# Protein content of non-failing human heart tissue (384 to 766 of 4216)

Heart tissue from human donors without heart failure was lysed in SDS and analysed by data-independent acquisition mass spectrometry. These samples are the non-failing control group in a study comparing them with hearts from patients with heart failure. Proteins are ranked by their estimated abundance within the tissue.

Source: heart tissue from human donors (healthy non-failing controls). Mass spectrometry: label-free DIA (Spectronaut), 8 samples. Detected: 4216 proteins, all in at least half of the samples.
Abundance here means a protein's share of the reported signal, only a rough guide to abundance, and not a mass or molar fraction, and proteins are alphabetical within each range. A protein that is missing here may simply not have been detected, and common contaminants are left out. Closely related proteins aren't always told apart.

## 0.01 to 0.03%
- A2M
- AAMDC
- ACADS
- ACADSB
- ACO1
- ACOT13
- ACOT9
- ACSS1
- ACYP2
- ADH1B
- ADIPOQ
- ADSS1
- AFG3L2
- AGL
- AHCY
- AHNAK
- AK2
- AKR7A2
- ALDH1A2
- ALDH4A1
- ALDH5A1
- ALDH6A1
- ALDH7A1
- ALDH9A1
- AMBP
- ANKRD2
- ANXA3
- ANXA7
- AOC3
- APOBEC2
- APOOL
- ARF3/ARF1
- ATP1A3
- AUH
- BCKDHA
- BGN
- BLVRB
- C1QBP
- C3
- C9
- CA1
- CA4
- CALR
- CAMK2D
- CANX
- CAPN1
- CAPZA2
- CAPZB
- CBR1
- CBR4
- CCT8
- CDH2
- CFH
- CILP
- CLIC4
- CLTC
- CLU
- CMA1
- CMBL
- COL15A1
- COL18A1
- COL8A1
- COQ10A
- COQ5
- COQ6
- COQ8A
- COQ9
- COX7A2
- COX7C
- CPA3
- CPNE3
- CPT2
- CRP
- CRYZ
- CTNNA1
- CTNNA3
- CTNNB1
- CTSZ
- DAG1
- DBI
- DBT
- DDT
- DHRS4
- DMD
- DNAJA3
- DUSP3
- DYNC1H1
- ECI2
- EEF1A1
- EEF1D
- EEF1G
- EHD3
- EHD4
- EIF4A1
- EIF5A
- EMILIN3
- ERP44
- EZR
- F13A1
- F9
- FBLN5
- FBN2
- FIS1
- FITM2
- FN3K
- GANAB
- GBE1
- GC
- GCDH
- GDI2
- GHITM
- GJA1
- GLO1
- GNAI2
- GPX3
- GRHPR
- GSR
- GSTM1
- GSTM2
- GSTM3
- GYS1
- H2AC4/H2AC25
- H2AZ1/H2AZ2
- H6PD
- HAGH
- HBD
- HHATL
- HIBCH
- HIGD1A
- HMGB1
- HNRNPA2B1
- HNRNPA3
- HNRNPC
- HNRNPH1
- HNRNPK
- HNRNPU
- HSD17B10
- HSD17B4
- HSD17B8
- HSPB2
- IARS2
- IDH1
- ILK
- IMPA1
- ISOC1
- ITGA7
- ITGB1
- ITIH1
- IVD
- JUP
- LAMA5
- LAMB1
- LAMB2
- LGALS3
- LIMS1
- LONP1
- LRPPRC
- LUM
- LYPLAL1
- LYZ
- MACROD1
- MACROH2A1
- MCCC1
- MCCC2
- ME2
- MFAP2
- MFAP5
- MICOS10
- MICOS13
- MLYCD
- MSN
- MT-CYB
- MT-ND1
- MT-ND2
- MT-ND4
- MT-ND5
- MTARC2
- MTCH2
- MYH10
- MYH11
- MYH4
- MYH7B
- MYH9
- MYL12B/MYL12A
- MYL9
- NACA
- NAXE
- NCAM1
- NDUFA5
- NDUFB1
- NDUFB11
- NDUFB8
- NDUFV3
- NEXN
- NIBAN1
- NIPSNAP3A
- NIPSNAP3B
- NPEPPS
- NUTF2
- OBSCN
- OCIAD1
- OCIAD2
- OLA1
- P4HB
- PACSIN3
- PAFAH1B1
- PALLD
- PCBD1
- PCBP1
- PCCB
- PCYOX1
- PDHX
- PDIA3
- PDLIM3
- PFKL
- PFKP
- PLGRKT
- PLIN4
- PNPT1
- POSTN
- PPIF
- PPP1CB
- PPP1R12B
- PPP2R1A
- PRELP
- PRKACA
- PRKAR2A
- PRPS1
- PSMA2
- PSMA3
- PSMA4
- PSMA6
- PSMA7
- PSMB1
- PSMB5
- PSMB6
- PSME1
- PTGDS
- PTGES2
- PTPN3
- PYGM
- QDPR
- RAB11A
- RAB18
- RAB21
- RAB2A
- RAB5A
- RAB7A
- RAC1
- RACK1
- RALA
- RALB
- REEP5
- REXO2
- RHOC
- RPL10
- RPL10A
- RPL11
- RPL12
- RPL13
- RPL13A
- RPL14
- RPL15
- RPL18
- RPL22
- RPL23
- RPL23A
- RPL24
- RPL26
- RPL27
- RPL27A
- RPL29
- RPL31
- RPL34
- RPL35
- RPL35A
- RPL38
- RPL39/RPL39P5
- RPL3L
- RPL4
- RPL5
- RPL7
- RPL7A
- RPL8
- RPLP0
- RPN1
- RPS11
- RPS13
- RPS14
- RPS16
- RPS19
- RPS2
- RPS20
- RPS23
- RPS25
- RPS26
- RPS28
- RPS3
- RPS3A
- RPS4X
- RPS6
- RPS7
- RPS8
- RPS9
- RPSA
- RRAS
- RYR2
- S100A9
- SAR1A
- SBDS
- SCCPDH
- SCO1
- SELENBP1
- SERPINC1
- SGCA
- SGCB
- SGCG
- SH3BGR
- SIAE
- SLIRP
- SLMAP
- SNTA1
- SOD3
- SPTAN1
- ST13
- STBD1
- SYNM
- SYNPO
- SYNPO2
- SYNPO2L
- TAGLN
- TAGLN2
- TALDO1
- TBCA
- TFAM
- TGFBI
- THBS4
- TIMM21
- TIMP3
- TLN1
- TMEM109
- TMEM14C
- TMEM205
- TMEM65
- TMOD1
- TNNI1
- TNS1
- TOMM70
- TPT1
- TRAP1
- TST
- TTR
- TUBA8
- TUBB2A
- TXN
- TXNRD1
- TXNRD2
- UBE2L3
- UBE2N
- UBE2V1
- UNC45B
- UQCRH
- VCAN
- VCP

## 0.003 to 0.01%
- CCT4
- DNM1L
- DSG2
- HLA-A
- HMGB3
- IGKV3-20
- LMOD2
- MGST2
- MYO1C
- NCEH1
- PPP1CA
- RPL32
- SLC27A6
- SNRPB/SNRPN
- SSPN
- SYNCRIP
- TUBB4A
- TUBB6
- TXNDC17